## Streptomyces coelicolor SCO1895 Probable 5-dehydro-4-deoxyglucarate dehydratase 1

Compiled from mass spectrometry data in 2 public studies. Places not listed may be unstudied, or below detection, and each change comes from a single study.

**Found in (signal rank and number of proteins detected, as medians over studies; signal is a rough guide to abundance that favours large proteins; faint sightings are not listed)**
cultured cells	rank 750 of 1800 (2 studies, 500 to 1000)

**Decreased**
mycelium of Streptomyces coelicolor M1152 from batch fermentations | 65 h vs 33 h after inoculation (after vs before phosphate depletion) | 3.5× (n=3)
mycelium of Streptomyces coelicolor M1152 from batch fermentations vs mycelium of Streptomyces coelicolor M145 from batch fermentations | M1152 vs M145 at 33 h after inoculation | 1.8× (n=3)